SM 22:2;O3

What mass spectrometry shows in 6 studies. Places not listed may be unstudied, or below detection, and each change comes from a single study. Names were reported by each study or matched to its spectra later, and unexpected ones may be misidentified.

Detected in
- blood serum (Homo sapiens)  1 study
- blood plasma (Homo sapiens)  1 study
- liver (Mus musculus)  1 study
- blood plasma (Rattus norvegicus)  1 study
- blood serum (Rattus norvegicus)  1 study
- liver (Rattus norvegicus)  1 study

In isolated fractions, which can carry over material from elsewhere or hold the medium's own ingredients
- endometrial mesenchymal stem cells, culture medium (Homo sapiens)  1 study